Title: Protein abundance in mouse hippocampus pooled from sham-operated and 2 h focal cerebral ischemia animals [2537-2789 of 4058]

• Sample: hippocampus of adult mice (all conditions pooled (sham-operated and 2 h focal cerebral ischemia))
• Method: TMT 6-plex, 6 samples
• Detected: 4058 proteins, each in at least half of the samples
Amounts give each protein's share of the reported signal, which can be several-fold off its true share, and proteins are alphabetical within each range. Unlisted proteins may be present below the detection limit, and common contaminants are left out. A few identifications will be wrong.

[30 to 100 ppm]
• Aacs Acetoacetyl-CoA synthetase [Q9D2R0]
• Abcb7 Iron-sulfur clusters transporter ABCB7, mitochondrial [Q61102]
• Abcb8 Mitochondrial potassium channel ATP-binding subunit [Q9CXJ4]
• Abhd16a Phosphatidylserine lipase ABHD16A [Q9Z1Q2]
• Abraxas2 BRISC complex subunit Abraxas 2 [Q3TCJ1]
• Acads Short-chain specific acyl-CoA dehydrogenase, mitochondrial [Q07417]
• Acat2 Acetyl-CoA acetyltransferase, cytosolic [Q8CAY6]
• Acbd3 Golgi resident protein GCP60 [Q8BMP6]
• Acp1 Low molecular weight phosphotyrosine protein phosphatase [Q9D358]
• Acp6 Lysophosphatidic acid phosphatase type 6 [Q8BP40]
• Acsl4 Long-chain-fatty-acid--CoA ligase 4 [Q9QUJ7]
• Actr1a Alpha-centractin [P61164]
• Adcy1 Adenylate cyclase type 1 [O88444]
• Adgrb3 Adhesion G protein-coupled receptor B3 [Q80ZF8]
• Agfg1 Arf-GAP domain and FG repeat-containing protein 1 [Q8K2K6]
• Ago2 Protein argonaute-2 [Q8CJG0]
• Agpat1 1-acyl-sn-glycerol-3-phosphate acyltransferase alpha [O35083]
• Agtpbp1 Cytosolic carboxypeptidase 1 [Q641K1]
• Alox5ap Arachidonate 5-lipoxygenase-activating protein [P30355]
• Ankfy1 Rabankyrin-5 [Q810B6]
• Ankrd28 Serine/threonine-protein phosphatase 6 regulatory ankyrin repeat subunit A [Q505D1]
• Ankrd46 Ankyrin repeat domain-containing protein 46 [Q8BTZ5]
• Apba2 Amyloid-beta A4 precursor protein-binding family A member 2 [P98084]
• Apoo MICOS complex subunit Mic26 [Q9DCZ4]
• Arf4 ADP-ribosylation factor 4 [P61750]
• Arhgef17 Rho guanine nucleotide exchange factor 17 [Q80U35]
• Arpp21 cAMP-regulated phosphoprotein 21 [Q9DCB4]
• Asap2 Arf-GAP with SH3 domain, ANK repeat and PH domain-containing protein 2 [Q7SIG6]
• Atg4b Cysteine protease ATG4B [Q8BGE6]
• Atp6ap2 Renin receptor [Q9CYN9]
• Atpaf1 ATP synthase mitochondrial F1 complex assembly factor 1 [Q811I0]
• Bcas3 BCAS3 microtubule associated cell migration factor [Q8CCN5]
• Begain Brain-enriched guanylate kinase-associated protein [Q68EF6]
• Bsdc1 BSD domain-containing protein 1 [Q80Y55]
• Cacna1b Voltage-dependent N-type calcium channel subunit alpha-1B [O55017]
• Cacng2 Voltage-dependent calcium channel gamma-2 subunit [O88602]
• Camsap3 Calmodulin-regulated spectrin-associated protein 3 [Q80VC9]
• Capn1 Calpain-1 catalytic subunit [O35350]
• Carm1 Histone-arginine methyltransferase CARM1 [Q9WVG6]
• Cav1 Caveolin-1 [P49817]
• Cbl E3 ubiquitin-protein ligase CBL [P22682]
• Ccdc85a Coiled-coil domain-containing protein 85A [Q5SP85]
• Cd200 OX-2 membrane glycoprotein [O54901]
• Cdh10 Cadherin-10 [P70408]
• Cdh11 Cadherin-11 [P55288]
• Cdk14 Cyclin-dependent kinase 14 [O35495]
• Cdkl5 Cyclin-dependent kinase-like 5 [Q3UTQ8]
• Chmp2b Charged multivesicular body protein 2b [Q8BJF9]
• Cisd2 CDGSH iron-sulfur domain-containing protein 2 [Q9CQB5]
• Cluh Clustered mitochondria protein homolog [Q5SW19]
• Cmbl Carboxymethylenebutenolidase homolog [Q8R1G2]
• Cmtm5 CKLF-like MARVEL transmembrane domain-containing protein 5 [Q9D6G9]
• Coasy Bifunctional coenzyme A synthase [Q9DBL7]
• Col4a1 Collagen alpha-1(IV) chain [P02463]
• Comtd1 Catechol O-methyltransferase domain-containing protein 1 [Q8BIG7]
• Copg2 Coatomer subunit gamma-2 [Q9QXK3]
• Cops7b COP9 signalosome complex subunit 7b [Q8BV13]
• Coq7 NADPH-dependent 3-demethoxyubiquinone 3-hydroxylase, mitochondrial [P97478]
• Cox7a2l Cytochrome c oxidase subunit 7A2-like, mitochondrial [Q61387]
• Cpsf2 Cleavage and polyadenylation specificity factor subunit 2 [O35218]
• Cpt2 Carnitine O-palmitoyltransferase 2, mitochondrial [P52825]
• Ctnna1 Catenin alpha-1 [P26231]
• Ctsf Cathepsin F [Q9R013]
• Cuta Protein CutA [Q9CQ89]
• Cyld Ubiquitin carboxyl-terminal hydrolase CYLD [Q80TQ2]
• Dab2ip Disabled homolog 2-interacting protein [Q3UHC7]
• Dcaf7 DDB1- and CUL4-associated factor 7 [P61963]
• Dctn6 Dynactin subunit 6 [Q9WUB4]
• Ddi2 Protein DDI1 homolog 2 [A2ADY9]
• Dhrs7b Dehydrogenase/reductase SDR family member 7B [Q99J47]
• Dis3l2 DIS3-like exonuclease 2 [Q8CI75]
• Dnajb2 DnaJ homolog subfamily B member 2 [Q9QYI5]
• Dnal1 Dynein axonemal light chain 1 [Q05A62]
• Dock7 Dedicator of cytokinesis protein 7 [Q8R1A4]
• Dph2 2-(3-amino-3-carboxypropyl)histidine synthase subunit 2 [Q9CR25]
• Dpm1 Dolichol-phosphate mannosyltransferase subunit 1 [O70152]
• Dpy19l1 Protein C-mannosyl-transferase DPY19L1 [A6X919]
• Drg1 Developmentally-regulated GTP-binding protein 1 [P32233]
• Edc4 Enhancer of mRNA-decapping protein 4 [Q3UJB9]
• Eif3e Eukaryotic translation initiation factor 3 subunit E [P60229]
• Eipr1 EARP and GARP complex-interacting protein 1 [Q8K0G5]
• Elmod1 ELMO domain-containing protein 1 [Q3V1U8]
• Elp4 Elongator complex protein 4 [Q9ER73]
• Emd Emerin [O08579]
• Ero1a ERO1-like protein alpha [Q8R180]
• Fam117b Protein FAM117B [Q3U3E2]
• Fam131b Protein FAM131B [Q3TY60]
• Fam210a Protein FAM210A [Q8BGY7]
• Fam234a Protein FAM234A [Q8C0Z1]
• Fbll1 RNA 2'-O-methyltransferase FBLL1 [Q80WS3]
• Fgg Fibrinogen gamma chain [Q8VCM7]
• Flii Protein flightless-1 homolog [Q9JJ28]
• Fth1 Ferritin heavy chain [P09528]
• Gcsh Glycine cleavage system H protein, mitochondrial [Q91WK5]
• Gfra2 GDNF family receptor alpha-2 [O08842]
• Gng10 Guanine nucleotide-binding protein G(I)/G(S)/G(O) subunit gamma-10 [Q9CXP8]
• Gprc5b G-protein coupled receptor family C group 5 member B [Q923Z0]
• Gprin3 G protein-regulated inducer of neurite outgrowth 3 [Q8BWS5]
• Gpx1 Glutathione peroxidase 1 [P11352]
• Gstz1 Maleylacetoacetate isomerase [Q9WVL0]
• Hccs Holocytochrome c-type synthase [P53702]
• Hdgfl2 Hepatoma-derived growth factor-related protein 2 [Q3UMU9]
• Hmbs Porphobilinogen deaminase [P22907]
• Hnmt Histamine N-methyltransferase [Q91VF2]
• Hspb1 Heat shock protein beta-1 [P14602]
• Ica1 Islet cell autoantigen 1 [P97411]
• Igsf21 Immunoglobulin superfamily member 21 [Q7TNR6]
• Ikbkb Inhibitor of nuclear factor kappa-B kinase subunit beta [O88351]
• Inf2 Inverted formin-2 [Q0GNC1]
• Inpp5f Phosphatidylinositide phosphatase SAC2 [Q8CDA1]
• Iscu Iron-sulfur cluster assembly enzyme ISCU [Q9D7P6]
• Katnb1 Katanin p80 WD40 repeat-containing subunit B1 [Q8BG40]
• Kcnq2 Potassium voltage-gated channel subfamily KQT member 2 [Q9Z351]
• Kif5a Kinesin heavy chain isoform 5A [P33175]
• Kifbp KIF-binding protein [Q6ZPU9]
• Kng1 Kininogen-1 [O08677]
• Lancl1 Glutathione S-transferase LANCL1 [O89112]
• Larp7 La-related protein 7 [Q05CL8]
• Lhpp Phospholysine phosphohistidine inorganic pyrophosphate phosphatase [Q9D7I5]
• Limd2 LIM domain-containing protein 2 [Q8BGB5]
• Lman2 Vesicular integral-membrane protein VIP36 [Q9DBH5]
• Lnpep Leucyl-cystinyl aminopeptidase [Q8C129]
• Lpgat1 Acyl-CoA:lysophosphatidylglycerol acyltransferase 1 [Q91YX5]
• Lrba Lipopolysaccharide-responsive and beige-like anchor protein [Q9ESE1]
• Lrrfip2 Leucine-rich repeat flightless-interacting protein 2 [Q91WK0]
• Lrrtm1 Leucine-rich repeat transmembrane neuronal protein 1 [Q8K377]
• Lzts1 Leucine zipper putative tumor suppressor 1 [P60853]
• Lzts3 Leucine zipper putative tumor suppressor 3 [A2AHG0]
• Macrod2 ADP-ribose glycohydrolase MACROD2 [Q3UYG8]
• Maip1 m-AAA protease-interacting protein 1, mitochondrial [Q8BHE8]
• Map2k6 Dual specificity mitogen-activated protein kinase kinase 6 [P70236]
• Map2k7 Dual specificity mitogen-activated protein kinase kinase 7 [Q8CE90]
• Map6d1 MAP6 domain-containing protein 1 [Q14BB9]
• Mbnl1/Mbnl3 Muscleblind-like protein 1 [Q9JKP5]
• Mcam Cell surface glycoprotein MUC18 [Q8R2Y2]
• Mcts1 Malignant T-cell-amplified sequence 1 [Q9DB27]
• Mdp1 Magnesium-dependent phosphatase 1 [Q9D967]
• Mms19 MMS19 nucleotide excision repair protein homolog [Q9D071]
• Mprip Myosin phosphatase Rho-interacting protein [P97434]
• Mrps5 Small ribosomal subunit protein uS5m [Q99N87]
• Mydgf Myeloid-derived growth factor [Q9CPT4]
• Nans N-acetylneuraminate-9-phosphate synthase [Q99J77]
• Ncoa5 Nuclear receptor coactivator 5 [Q91W39]
• Ndufa3 NADH dehydrogenase [ubiquinone] 1 alpha subcomplex subunit 3 [Q9CQ91]
• Nell2 Protein kinase C-binding protein NELL2 [Q61220]
• Nhsl2 NHS-like protein 2 [B1AXH1]
• Nrbp2 Nuclear receptor-binding protein 2 [Q91V36]
• Nt5c2 Cytosolic purine 5'-nucleotidase [Q3V1L4]
• Nudcd3 NudC domain-containing protein 3 [Q8R1N4]
• Osbp2 Oxysterol-binding protein 2 [Q5QNQ6]
• Oscp1 Protein OSCP1 [Q8BHW2]
• Pak5 Serine/threonine-protein kinase PAK 5 [Q8C015]
• Pakap PALM2-AKAP2 fusion protein [O54931]
• Pcp4 Calmodulin regulator protein PCP4 [P63054]
• Pcyox1l Prenylcysteine oxidase 1-like [Q8C7K6]
• Pde4d 3',5'-cyclic-AMP phosphodiesterase 4D [Q01063]
• Pick1 PRKCA-binding protein [Q62083]
• Pik3c3 Phosphatidylinositol 3-kinase catalytic subunit type 3 [Q6PF93]
• Pip5k1a Phosphatidylinositol 4-phosphate 5-kinase type-1 alpha [P70182]
• Plppr2 Phospholipid phosphatase-related protein type 2 [Q8VCY8]
• Pmm2 Phosphomannomutase 2 [Q9Z2M7]
• Pnn Pinin [O35691]
• Ppp4r4 Serine/threonine-protein phosphatase 4 regulatory subunit 4 [Q8C0Y0]
• Pptc7 Protein phosphatase PTC7 homolog [Q6NVE9]
• Prkaa2 5'-AMP-activated protein kinase catalytic subunit alpha-2 [Q8BRK8]
• Prrt1 Proline-rich transmembrane protein 1 [O35449]
• Prrt3 Proline-rich transmembrane protein 3 [Q6PE13]
• Ptp4a1 Protein tyrosine phosphatase type IVA 1 [Q63739]
• Pym1 Partner of Y14 and mago [Q8CHP5]
• Qki KH domain-containing RNA-binding protein QKI [Q9QYS9]
• Rab23 Ras-related protein Rab-23 [P35288]
• Rab27b Ras-related protein Rab-27B [Q99P58]
• Rab33b Ras-related protein Rab-33B [O35963]
• Rab3d Ras-related protein Rab-3D [P35276]
• Rae1 mRNA export factor [Q8C570]
• Rap1a Ras-related protein Rap-1A [P62835]
• Reep2 Receptor expression-enhancing protein 2 [Q8VCD6]
• Rgn Regucalcin [Q64374]
• Rgs6 Regulator of G-protein signaling 6 [Q9Z2H2]
• Rilpl1 RILP-like protein 1 [Q9JJC6]
• Rnmt mRNA cap guanine-N(7) methyltransferase [Q9D0L8]
• Rpap1 RNA polymerase II-associated protein 1 [Q80TE0]
• Rpl35 Large ribosomal subunit protein uL29 [Q6ZWV7]
• Rps15 Small ribosomal subunit protein uS19 [P62843]
• Rps27 Small ribosomal subunit protein eS27 [Q6ZWU9]
• RtcA RNA 3'-terminal phosphate cyclase [Q9D7H3]
• Scarb2 Lysosome membrane protein 2 [O35114]
• Sccpdh Saccharopine dehydrogenase-like oxidoreductase [Q8R127]
• Scg2 Secretogranin-2 [Q03517]
• Scg3 Secretogranin-3 [P47867]
• Scn9a Sodium channel protein type 9 subunit alpha [Q62205]
• Seh1l Nucleoporin SEH1 [Q8R2U0]
• Sh3bgrl2 SH3 domain-binding glutamic acid-rich-like protein 2 [Q8BG73]
• Sh3glb1 Endophilin-B1 [Q9JK48]
• Shtn1 Shootin-1 [Q8K2Q9]
• Slc12a9 Solute carrier family 12 member 9 [Q99MR3]
• Slc25a25 Mitochondrial adenyl nucleotide antiporter SLC25A25 [A2ASZ8]
• Slc25a42 Mitochondrial coenzyme A transporter SLC25A42 [Q8R0Y8]
• Slc25a51 Mitochondrial nicotinamide adenine dinucleotide transporter SLC25A51 [Q5HZI9]
• Slc27a1 Long-chain fatty acid transport protein 1 [Q60714]
• Slc38a3 Sodium-coupled neutral amino acid transporter 3 [Q9DCP2]
• Slc4a3 Anion exchange protein 3 [P16283]
• Smc3 Structural maintenance of chromosomes protein 3 [Q9CW03]
• Sorl1 Sortilin-related receptor [O88307]
• Spryd7 SPRY domain-containing protein 7 [Q3TFQ1]
• Srrm1 Serine/arginine repetitive matrix protein 1 [Q52KI8]
• Srsf10 Serine/arginine-rich splicing factor 10 [Q9R0U0]
• Srsf6 Serine/arginine-rich splicing factor 6 [Q3TWW8]
• Stim2 Stromal interaction molecule 2 [P83093]
• Stx6 Syntaxin-6 [Q9JKK1]
• Surf4 Surfeit locus protein 4 [Q64310]
• Sypl1 Synaptophysin-like protein 1 [O09117]
• Tamalin General receptor for phosphoinositides 1-associated scaffold protein [Q9JJA9]
• Taok2 Serine/threonine-protein kinase TAO2 [Q6ZQ29]
• Tbc1d10a TBC1 domain family member 10A [P58802]
• Tbc1d15 TBC1 domain family member 15 [Q9CXF4]
• Tbce Tubulin-specific chaperone E [Q8CIV8]
• Tcof1 Treacle protein [O08784]
• Tenm2 Teneurin-2 [Q9WTS5]
• Thsd7a Thrombospondin type-1 domain-containing protein 7A [Q69ZU6]
• Tmed2 Transmembrane emp24 domain-containing protein 2 [Q9R0Q3]
• Tmed4 Transmembrane emp24 domain-containing protein 4 [Q8R1V4]
• Tmem109 Voltage-gated monoatomic cation channel TMEM109 [Q3UBX0]
• Tmem263 Transmembrane protein 263 [Q9DAM7]
• Tmem33 Transmembrane protein 33 [Q9CR67]
• Tmx4 Thioredoxin-related transmembrane protein 4 [Q8C0L0]
• Top1 DNA topoisomerase 1 [Q04750]
• Trappc10 Trafficking protein particle complex subunit 10 [Q3TLI0]
• Trappc5 Trafficking protein particle complex subunit 5 [Q9CQA1]
• Trim23 E3 ubiquitin-protein ligase TRIM23 [Q8BGX0]
• Tsnax Translin-associated protein X [Q9QZE7]
• Ttc38 Tetratricopeptide repeat protein 38 [A3KMP2]
• Ttyh1 Protein tweety homolog 1 [Q9D3A9]
• Ttyh3 Protein tweety homolog 3 [Q6P5F7]
• Txndc12 Thioredoxin domain-containing protein 12 [Q9CQU0]
• Ube2d1 Ubiquitin-conjugating enzyme E2 D1 [P61080]
• Ube2i SUMO-conjugating enzyme UBC9 [P63280]
• Ubl4a Ubiquitin-like protein 4A [P21126]
• Unc5a Netrin receptor UNC5A [Q8K1S4]
• Vps11 Vacuolar protein sorting-associated protein 11 homolog [Q91W86]
• Vps16 Vacuolar protein sorting-associated protein 16 homolog [Q920Q4]
• Vps28 Vacuolar protein sorting-associated protein 28 homolog [Q9D1C8]
• Vps36 Vacuolar protein-sorting-associated protein 36 [Q91XD6]
• Vps50 Syndetin [Q8CI71]
• Vwa5a von Willebrand factor A domain-containing protein 5A [Q99KC8]
• Washc1 WASH complex subunit 1 [Q8VDD8]
• Wdr26 WD repeat-containing protein 26 [Q8C6G8]
• Wdr82 WD repeat-containing protein 82 [Q8BFQ4]
• Xkr4 XK-related protein 4 [Q5GH67]
• Yme1l1 ATP-dependent zinc metalloprotease YME1L1 [O88967]
• Ythdf3 YTH domain-containing family protein 3 [Q8BYK6]
• Zfand2b AN1-type zinc finger protein 2B [Q91X58]
• Znf638 Zinc finger protein 638 [Q61464]